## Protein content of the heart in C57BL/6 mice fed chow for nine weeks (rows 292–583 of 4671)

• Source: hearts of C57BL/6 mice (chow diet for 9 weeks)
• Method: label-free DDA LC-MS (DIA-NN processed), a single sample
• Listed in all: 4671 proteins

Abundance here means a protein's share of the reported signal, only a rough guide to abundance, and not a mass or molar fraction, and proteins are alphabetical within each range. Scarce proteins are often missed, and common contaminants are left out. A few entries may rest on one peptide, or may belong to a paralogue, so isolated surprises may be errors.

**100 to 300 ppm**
• Acad10 – Acyl-CoA dehydrogenase family member 10 [Q8K370]
• Actn1/Actn4/Actn2/… – Alpha-actinin-1 [Q7TPR4]
• Acyp2 – Acylphosphatase-2 [P56375]
• Adk – Adenosine kinase [P55264]
• Adprhl1 – Inactive ADP-ribosyltransferase ARH2 [Q8BGK2]
• Ak2 – Adenylate kinase 2, mitochondrial [Q9WTP6]
• Ank1 – Ankyrin-1 [Q02357]
• Apoe – Apolipoprotein E [P08226]
• Atp2a3/Atp2a2 – Sarcoplasmic/endoplasmic reticulum calcium ATPase 3 [Q64518]
• Atp5mf – ATP synthase F(0) complex subunit f, mitochondrial [P56135]
• Atp5mk – ATP synthase F(0) complex subunit k, mitochondrial [Q78IK2]
• Bdh1 – D-beta-hydroxybutyrate dehydrogenase, mitochondrial [Q80XN0]
• C3 – Complement C3 [P01027]
• Ca1 – Carbonic anhydrase 1 [P13634]
• Cat – Catalase [P24270]
• Ces1c – Carboxylesterase 1C [P23953]
• Cisd1 – CDGSH iron-sulfur domain-containing protein 1 [Q91WS0]
• Ckb – Creatine kinase B-type [Q04447]
• Clu – Clusterin [Q06890]
• Clybl – Citramalyl-CoA lyase, mitochondrial [Q8R4N0]
• Coq8a – Atypical kinase COQ8A, mitochondrial [Q60936]
• Cox6a2 – Cytochrome c oxidase subunit 6A2, mitochondrial [P43023]
• Cox7a1 – Cytochrome c oxidase subunit 7A1, mitochondrial [P56392]
• Cox7a2 – Cytochrome c oxidase subunit 7A2, mitochondrial [P48771]
• Dcn – Decorin [P28654]
• Dctn2 – Dynactin subunit 2 [Q99KJ8]
• Dpysl2 – Dihydropyrimidinase-related protein 2 [O08553]
• Eci2 – Enoyl-CoA delta isomerase 2 [Q9WUR2]
• Eef1d – Elongation factor 1-delta [P57776]
• Ehd2 – EH domain-containing protein 2 [Q8BH64]
• Ephx2 – Bifunctional epoxide hydrolase 2 [P34914]
• Fam162a – Protein FAM162A [Q9D6U8]
• Fgb – Fibrinogen beta chain [Q8K0E8]
• Fgg – Fibrinogen gamma chain [Q8VCM7]
• Fkbp1a – Peptidyl-prolyl cis-trans isomerase FKBP1A [P26883]
• Fkbp3 – Peptidyl-prolyl cis-trans isomerase FKBP3 [Q62446]
• Flnc – Filamin-C [Q8VHX6]
• Glud1 – Glutamate dehydrogenase 1, mitochondrial [P26443]
• Gsta4 – Glutathione S-transferase A4 [P24472]
• Gstk1 – Glutathione S-transferase kappa 1 [Q9DCM2]
• Gstp2/Gstp1 – Glutathione S-transferase P 2 [P46425]
• H4c1 – Histone H4 [P62806]
• Hibadh – 3-hydroxyisobutyrate dehydrogenase, mitochondrial [Q99L13]
• Hint2 – Adenosine 5'-monophosphoramidase HINT2 [Q9D0S9]
• Hnrnpk – Heterogeneous nuclear ribonucleoprotein K [P61979]
• Hsdl2 – Hydroxysteroid dehydrogenase-like protein 2 [Q2TPA8]
• Hsp90b1 – Endoplasmin [P08113]
• Hspa2/Hspa8 – Heat shock-related 70 kDa protein 2 [P17156]
• Hspb7 – Heat shock protein beta-7 [P35385]
• Hspg2 – Basement membrane-specific heparan sulfate proteoglycan core protein [Q05793]
• Iars2 – Isoleucine--tRNA ligase, mitochondrial [Q8BIJ6]
• Idh1 – Isocitrate dehydrogenase [NADP] cytoplasmic [O88844]
• Itgb1 – Integrin beta-1 [P09055]
• Lrpprc – Leucine-rich PPR motif-containing protein, mitochondrial [Q6PB66]
• Map4 – Microtubule-associated protein 4 [P27546]
• Msn – Moesin [P26041]
• Msrb2 – Methionine-R-sulfoxide reductase B2, mitochondrial [Q78J03]
• Myh9 – Myosin-9 [Q8VDD5]
• Ndufa12 – NADH dehydrogenase [ubiquinone] 1 alpha subcomplex subunit 12 [Q7TMF3]
• Ndufa5 – NADH dehydrogenase [ubiquinone] 1 alpha subcomplex subunit 5 [Q9CPP6]
• Ndufa6 – NADH dehydrogenase [ubiquinone] 1 alpha subcomplex subunit 6 [Q9CQZ5]
• Ndufb11 – NADH dehydrogenase [ubiquinone] 1 beta subcomplex subunit 11, mitochondrial [O09111]
• Ndufb2 – NADH dehydrogenase [ubiquinone] 1 beta subcomplex subunit 2, mitochondrial [Q9CPU2]
• Ndufb3 – NADH dehydrogenase [ubiquinone] 1 beta subcomplex subunit 3 [Q9CQZ6]
• Ndufb4 – NADH dehydrogenase [ubiquinone] 1 beta subcomplex subunit 4 [Q9CQC7]
• Ndufb6 – NADH dehydrogenase [ubiquinone] 1 beta subcomplex subunit 6 [Q3UIU2]
• Ndufb9 – NADH dehydrogenase [ubiquinone] 1 beta subcomplex subunit 9 [Q9CQJ8]
• Ndufs7 – NADH dehydrogenase [ubiquinone] iron-sulfur protein 7, mitochondrial [Q9DC70]
• Nexn – Nexilin [Q7TPW1]
• Oat – Ornithine aminotransferase, mitochondrial [P29758]
• Pccb – Propionyl-CoA carboxylase beta chain, mitochondrial [Q99MN9]
• Pdlim1 – PDZ and LIM domain protein 1 [O70400]
• Pfn1 – Profilin-1 [P62962]
• Plin3 – Perilipin-3 [Q9DBG5]
• Plin4 – Perilipin-4 [O88492]
• Ppif – Peptidyl-prolyl cis-trans isomerase F, mitochondrial [Q99KR7]
• Ppp2r1a – Serine/threonine-protein phosphatase 2A 65 kDa regulatory subunit A alpha isoform [Q76MZ3]
• Rnh1 – Ribonuclease inhibitor [Q91VI7]
• Ryr2 – Ryanodine receptor 2 [E9Q401]
• Scp2 – Sterol carrier protein 2 [P32020]
• Sdhc – Succinate dehydrogenase cytochrome b560 subunit, mitochondrial [Q9CZB0]
• Sepsecs – O-phosphoseryl-tRNA(Sec) selenium transferase [Q6P6M7]
• Serpina1d – Alpha-1-antitrypsin 1-4 [Q00897]
• Serpinc1 – Antithrombin-III [P32261]
• Slc25a5 – ADP/ATP translocase 2 [P51881]
• Slmap – Sarcolemmal membrane-associated protein [Q3URD3]
• Sorbs2 – Sorbin and SH3 domain-containing protein 2 [Q3UTJ2]
• Spr – Sepiapterin reductase [Q64105]
• Sptb – Spectrin beta chain, erythrocytic [P15508]
• Suclg2 – Succinate--CoA ligase [GDP-forming] subunit beta, mitochondrial [Q9Z2I8]
• Tagln – Transgelin [P37804]
• Timm13 – Mitochondrial import inner membrane translocase subunit Tim13 [P62075]
• Tpm4 – Tropomyosin alpha-4 chain [Q6IRU2]
• Tpt1 – Translationally-controlled tumor protein [P63028]
• Tuba3a/Tuba1b/Tuba4a/… – Tubulin alpha-3 chain [P05214]
• Tubb4a/Tubb4b – Tubulin beta-4A chain [Q9D6F9]
• Uba1 – Ubiquitin-like modifier-activating enzyme 1 [Q02053]
• Ube2n – Ubiquitin-conjugating enzyme E2 N [P61089]
• Ugp2 – UTP--glucose-1-phosphate uridylyltransferase [Q91ZJ5]
• Wdr1 – WD repeat-containing protein 1 [O88342]
• Ywhah/Ywhae/Ywhab/… – 14-3-3 protein eta [P68510]

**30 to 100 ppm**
• Abcb6 – ATP-binding cassette sub-family B member 6 [Q9DC29]
• Acad9 – Complex I assembly factor ACAD9, mitochondrial [Q8JZN5]
• Acsl6 – Long-chain-fatty-acid--CoA ligase 6 [Q91WC3]
• Actg2 – Actin, gamma-enteric smooth muscle [P63268]
• Adh5 – Alcohol dehydrogenase class-3 [P28474]
• Adss1 – Adenylosuccinate synthetase isozyme 1 [P28650]
• Aifm1 – Apoptosis-inducing factor 1, mitochondrial [Q9Z0X1]
• Ak4 – Adenylate kinase 4, mitochondrial [Q9WUR9]
• Aldh5a1 – Succinate-semialdehyde dehydrogenase, mitochondrial [Q8BWF0]
• Anp32a – Acidic leucine-rich nuclear phosphoprotein 32 family member A [O35381]
• Anxa2 – Annexin A2 [P07356]
• Anxa3 – Annexin A3 [O35639]
• Apobec2 – C->U-editing enzyme APOBEC-2 [Q9WV35]
• Apoc1 – Apolipoprotein C-I [P34928]
• Apoh – Beta-2-glycoprotein 1 [Q01339]
• Apoo – MICOS complex subunit Mic26 [Q9DCZ4]
• Arhgdia – Rho GDP-dissociation inhibitor 1 [Q99PT1]
• Atp1a3/Atp1a1/Atp1a2/… – Sodium/potassium-transporting ATPase subunit alpha-3 [Q6PIC6]
• Atp5mg – ATP synthase F(0) complex subunit g, mitochondrial [Q9CPQ8]
• Atp5mj – ATP synthase F(0) complex subunit j, mitochondrial [P56379]
• Bcam – Basal cell adhesion molecule [Q9R069]
• Bcat2 – Branched-chain-amino-acid aminotransferase, mitochondrial [O35855]
• Bcl2l13 – Bcl-2-like protein 13 [P59017]
• Bgn – Biglycan [P28653]
• Blvrb – Flavin reductase (NADPH) [Q923D2]
• Bpgm – Bisphosphoglycerate mutase [P15327]
• Ca3 – Carbonic anhydrase 3 [P16015]
• Calu – Calumenin [O35887]
• Cav1 – Caveolin-1 [P49817]
• Cbr1 – Carbonyl reductase [NADPH] 1 [P48758]
• Cct8 – T-complex protein 1 subunit theta [P42932]
• Cfh – Complement factor H [P06909]
• Cfl1 – Cofilin-1 [P18760]
• Cfl2 – Cofilin-2 [P45591]
• Clic4 – Chloride intracellular channel protein 4 [Q9QYB1]
• Clip1 – CAP-Gly domain-containing linker protein 1 [Q922J3]
• Cltc – Clathrin heavy chain 1 [Q68FD5]
• Cobll1 – Cordon-bleu protein-like 1 [Q3UMF0]
• Coq7 – NADPH-dependent 3-demethoxyubiquinone 3-hydroxylase, mitochondrial [P97478]
• Cox17 – Cytochrome c oxidase copper chaperone [P56394]
• Cox6a1 – Cytochrome c oxidase subunit 6A1, mitochondrial [P43024]
• Cp – Ceruloplasmin [Q61147]
• Crip1 – Cysteine-rich protein 1 [P63254]
• Ctnna1 – Catenin alpha-1 [P26231]
• Ctsb – Cathepsin B [P10605]
• Cyb5a – Cytochrome b5 [P56395]
• Dbt – Lipoamide acyltransferase component of branched-chain alpha-keto acid dehydrogenase complex, mitochondrial [P53395]
• Dglucy – D-glutamate cyclase, mitochondrial [Q8BH86]
• Dnm1l – Dynamin-1-like protein [Q8K1M6]
• Dpep1 – Dipeptidase 1 [P31428]
• Dstn – Destrin [Q9R0P5]
• Eci3/Eci2 – Enoyl-CoA delta isomerase 3, peroxisomal [Q78JN3]
• Eea1 – Early endosome antigen 1 [Q8BL66]
• Eef1b – Elongation factor 1-beta [O70251]
• Ehd4 – EH domain-containing protein 4 [Q9EQP2]
• Eif4h – Eukaryotic translation initiation factor 4H [Q9WUK2]
• Eif5a – Eukaryotic translation initiation factor 5A-1 [P63242]
• Ethe1 – Persulfide dioxygenase ETHE1, mitochondrial [Q9DCM0]
• F2 – Prothrombin [P19221]
• Fdx1 – Adrenodoxin, mitochondrial [P46656]
• Ftl1 – Ferritin light chain 1 [P29391]
• Fxn – Frataxin, mitochondrial [O35943]
• Gcdh – Glutaryl-CoA dehydrogenase, mitochondrial [Q60759]
• Glrx5 – Glutaredoxin-related protein 5, mitochondrial [Q80Y14]
• Gpc1 – Glypican-1 [Q9QZF2]
• Gpd1 – Glycerol-3-phosphate dehydrogenase [NAD(+)], cytoplasmic [P13707]
• Gpx1 – Glutathione peroxidase 1 [P11352]
• Grpel1 – GrpE protein homolog 1, mitochondrial [Q99LP6]
• Gsn – Gelsolin [P13020]
• Gstm2 – Glutathione S-transferase Mu 2 [P15626]
• Gstm3/Gstm2/Gstm6/… – Glutathione S-transferase Mu 3 [P19639]
• Gstm4/Gstm5/Gstm2/… – Glutathione S-transferase Mu 4 [Q8R5I6]
• Gyg1 – Glycogenin-1 [Q9R062]
• H1-0 – Histone H1.0 [P10922]
• H1-2 – Histone H1.2 [P15864]
• H1-3/H1-2 – Histone H1.3 [P43277]
• H1-4/H1-3/H1-2/… – Histone H1.4 [P43274]
• Hmgb1 – High mobility group protein B1 [P63158]
• Hnrnpa3 – Heterogeneous nuclear ribonucleoprotein A3 [Q8BG05]
• Hspa4 – Heat shock 70 kDa protein 4 [Q61316]
• Hspb8 – Heat shock protein beta-8 [Q9JK92]
• Ighm – Immunoglobulin heavy constant mu [P01872]
• Igkc – Immunoglobulin kappa constant [P01837]
• Jph2 – Junctophilin-2 [Q9ET78]
• Jup – Junction plakoglobin [Q02257]
• Kpnb1 – Importin subunit beta-1 [P70168]
• Ktn1 – Kinectin [Q61595]
• Lama2 – Laminin subunit alpha-2 [Q60675]
• Lamb1 – Laminin subunit beta-1 [P02469]
• Lap3 – Cytosol aminopeptidase [Q9CPY7]
• Letm1 – Mitochondrial proton/calcium exchanger protein [Q9Z2I0]
• Lmnb1 – Lamin-B1 [P14733]
• Lonp1 – Lon protease homolog, mitochondrial [Q8CGK3]
• Lypla1 – Acyl-protein thioesterase 1 [P97823]
• Maob – Amine oxidase [flavin-containing] B [Q8BW75]
• Mccc1 – Methylcrotonoyl-CoA carboxylase subunit alpha, mitochondrial [Q99MR8]
• Mccc2 – Methylcrotonoyl-CoA carboxylase beta chain, mitochondrial [Q3ULD5]
• Mdp1 – Magnesium-dependent phosphatase 1 [Q9D967]
• Mlip – Muscular LMNA-interacting protein [Q5FW52]
• Mmut – Methylmalonyl-CoA mutase, mitochondrial [P16332]
• Mpc1 – Mitochondrial pyruvate carrier 1 [P63030]
• Mpc2 – Mitochondrial pyruvate carrier 2 [Q9D023]
• Mpi – Mannose-6-phosphate isomerase [Q924M7]
• Mrpl12 – Large ribosomal subunit protein bL12m [Q9DB15]
• Mrrf – Ribosome-recycling factor, mitochondrial [Q9D6S7]
• Mtnd1 – NADH-ubiquinone oxidoreductase chain 1 [P03888]
• Myh11/Myh10/Myh6 – Myosin-11 [O08638]
• Myl12b/Myl9 – Myosin regulatory light chain 12B [Q3THE2]
• Naxe – NAD(P)H-hydrate epimerase [Q8K4Z3]
• Ncl – Nucleolin [P09405]
• Ndufa3 – NADH dehydrogenase [ubiquinone] 1 alpha subcomplex subunit 3 [Q9CQ91]
• Ndufb1 – NADH dehydrogenase [ubiquinone] 1 beta subcomplex subunit 1 [P0DN34]
• Nfu1 – NFU1 iron-sulfur cluster scaffold homolog, mitochondrial [Q9QZ23]
• Nid1 – Nidogen-1 [P10493]
• Npepps – Puromycin-sensitive aminopeptidase [Q11011]
• Npm1 – Nucleophosmin [Q61937]
• Nt5c3a – Cytosolic 5'-nucleotidase 3A [Q9D020]
• Nutf2 – Nuclear transport factor 2 [P61971]
• Obscn – Obscurin [A2AAJ9]
• Ociad1 – OCIA domain-containing protein 1 [Q9CRD0]
• Opa1 – Dynamin-like GTPase OPA1, mitochondrial [P58281]
• Pacsin2 – Protein kinase C and casein kinase substrate in neurons protein 2 [Q9WVE8]
• Pacsin3 – Protein kinase C and casein kinase II substrate protein 3 [Q99JB8]
• Palmd – Palmdelphin [Q9JHU2]
• Pam – Peptidyl-glycine alpha-amidating monooxygenase [P97467]
• Pcmt1 – Protein-L-isoaspartate(D-aspartate) O-methyltransferase [P23506]
• Pdk2 – [Pyruvate dehydrogenase (acetyl-transferring)] kinase isozyme 2, mitochondrial [Q9JK42]
• Pgls – 6-phosphogluconolactonase [Q9CQ60]
• Pgm5 – Phosphoglucomutase-like protein 5 [Q8BZF8]
• Phb2 – Prohibitin-2 [O35129]
• Pitrm1 – Presequence protease, mitochondrial [Q8K411]
• Pklr/Pkm – Pyruvate kinase PKLR [P53657]
• Plg – Plasminogen [P20918]
• Plpbp – Pyridoxal phosphate homeostasis protein [Q9Z2Y8]
• Ppa1 – Inorganic pyrophosphatase [Q9D819]
• Ppa2 – Inorganic pyrophosphatase 2, mitochondrial [Q91VM9]
• Ppp1r12b – Protein phosphatase 1 regulatory subunit 12B [Q8BG95]
• Prdx4 – Peroxiredoxin-4 [O08807]
• Prelp – Prolargin [Q9JK53]
• Prkar1a – cAMP-dependent protein kinase type I-alpha regulatory subunit [Q9DBC7]
• Psme1 – Proteasome activator complex subunit 1 [P97371]
• Ptges2 – Prostaglandin E synthase 2 [Q8BWM0]
• Ptgr2 – Prostaglandin reductase 2 [Q8VDQ1]
• Rab11b/Rab11a – Ras-related protein Rab-11B [P46638]
• Rab7a – Ras-related protein Rab-7a [P51150]
• Rdx/Ezr/Msn – Radixin [P26043]
• Rpl31 – Large ribosomal subunit protein eL31 [P62900]
• Rps19 – Small ribosomal subunit protein eS19 [Q9CZX8]
• S100a11 – Protein S100-A11 [P50543]
• S100a6 – Protein S100-A6 [P14069]
• Samm50 – Sorting and assembly machinery component 50 homolog [Q8BGH2]
• Selenbp1 – Methanethiol oxidase [P17563]
• Serbp1 – SERPINE1 mRNA-binding protein 1 [Q9CY58]
• Serpina1e – Alpha-1-antitrypsin 1-5 [Q00898]
• Serpina3c/Serpina3g/Serpina3f/… – Serine protease inhibitor A3C [P29621]
• Serpinb6 – Serpin B6 [Q60854]
• Sgca – Alpha-sarcoglycan [P82350]
• Skp1 – S-phase kinase-associated protein 1 [Q9WTX5]
• Slc25a12 – Electrogenic aspartate/glutamate antiporter SLC25A12, mitochondrial [Q8BH59]
• Slc25a13 – Electrogenic aspartate/glutamate antiporter SLC25A13, mitochondrial [Q9QXX4]
• Slc25a20 – Mitochondrial carnitine/acylcarnitine carrier protein [Q9Z2Z6]
• Smyd1 – Histone-lysine N-methyltransferase Smyd1 [P97443]
• Sorbs1 – Sorbin and SH3 domain-containing protein 1 [Q62417]
• Synpo – Synaptopodin [Q8CC35]
• Tagln2 – Transgelin-2 [Q9WVA4]
• Taldo1 – Transaldolase [Q93092]
• Tcap – Telethonin [O70548]
• Tfam – Transcription factor A, mitochondrial [P40630]
• Tgm2 – Protein-glutamine gamma-glutamyltransferase 2 [P21981]
• Timm10 – Mitochondrial import inner membrane translocase subunit Tim10 [P62073]
• Timm44 – Mitochondrial import inner membrane translocase subunit TIM44 [O35857]
• Timm8a1 – Mitochondrial import inner membrane translocase subunit Tim8 A [Q9WVA2]
• Tmod1 – Tropomodulin-1 [P49813]
• Tmsb10/Tmsb4x – Thymosin beta-10 [Q6ZWY8]
• Tomm5 – Mitochondrial import receptor subunit TOM5 homolog [B1AXP6]
• Trdn – Triadin [E9Q9K5]
• Tuba4a – Tubulin alpha-4A chain [P68368]
• Tubb1/Tubb6/Tubb4a/… – Tubulin beta-1 chain [A2AQ07]
• Tubb6/Tubb2a/Tubb3/… – Tubulin beta-6 chain [Q922F4]
• Txlnb – Beta-taxilin [Q8VBT1]
• Txn2 – Thioredoxin, mitochondrial [P97493]
• Ube2l3 – Ubiquitin-conjugating enzyme E2 L3 [P68037]
• Ube2v1/Ube2v2 – Ubiquitin-conjugating enzyme E2 variant 1 [Q9CZY3]
• Uchl4/Uchl3 – Ubiquitin carboxyl-terminal hydrolase isozyme L4 [P58321]
• Uqcr10 – Cytochrome b-c1 complex subunit 9 [Q8R1I1]
• Usp5 – Ubiquitin carboxyl-terminal hydrolase 5 [P56399]
• Vapb – Vesicle-associated membrane protein-associated protein B [Q9QY76]
• Vwa8 – von Willebrand factor A domain-containing protein 8 [Q8CC88]
• Xirp1 – Xin actin-binding repeat-containing protein 1 [O70373]
• Ywhag – 14-3-3 protein gamma [P61982]
• Ywhaz – 14-3-3 protein zeta/delta [P63101]